kin-19 (Casein kinase I isoform alpha) in Caenorhabditis elegans

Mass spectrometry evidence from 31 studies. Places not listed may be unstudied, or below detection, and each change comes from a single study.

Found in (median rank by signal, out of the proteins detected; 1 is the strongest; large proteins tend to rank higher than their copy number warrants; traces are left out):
- young adult; no. 560 of 4900 (3 studies, 470 to 1700)
- gravid adult; no. 560 of 3400 (1 study)
- gonad; no. 490 of 2500 (1 study)
- whole animal; no. 650 of 4300 (5 studies, 130 to 1200)
- whole body; no. 750 of 4900 (8 studies, middle half 650 to 1000)
- L4 larva; no. 660 of 3800 (2 studies, 540 to 790)
- intestine; no. 580 of 2100 (1 study)
- whole organism; no. 960 of 4100 (6 studies, 550 to 1500)
- embryo; no. 680 of 1900 (1 study)
- adult worm; no. 860 of 2100 (1 study)
- larva; no. 1200 of 3300 (1 study)
- dauer larva; no. 1500 of 3100 (1 study)

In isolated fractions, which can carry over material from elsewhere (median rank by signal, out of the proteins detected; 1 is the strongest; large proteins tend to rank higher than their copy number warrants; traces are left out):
- L4 larva, mitochondria; no. 460 of 5900 (1 study)
- whole animal, insoluble fraction; no. 470 of 3900 (1 study)
- whole-animal lysate, insoluble fraction; no. 690 of 2700 (1 study)
- whole-animal lysate, soluble fraction; no. 1000 of 4000 (1 study)

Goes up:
- added Hsp16.2 vs no added chaperone, in insoluble fraction of lysate from non-synchronized hsp-17 deletion Caenorhabditis elegans heated at 37 °C: 2.2-fold (n=4)
- added Sip1 vs no added chaperone, in insoluble fraction of lysate from non-synchronized hsp-17 deletion Caenorhabditis elegans heated at 37 °C: 1.6-fold (n=4)

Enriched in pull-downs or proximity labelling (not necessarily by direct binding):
- UV-crosslinked vs non-crosslinked oligo(dT) capture, vhl-1(ok161) mutant, in oligo(dT) pull-downs from young adult vhl-1(ok161) mutant Caenorhabditis elegans worms: 7.1-fold (n=2)
- Myc-tagged PID-4 pull-down vs wild-type untagged control pull-down, in anti-Myc pull-downs from Caenorhabditis elegans animals: 13-fold (n=4)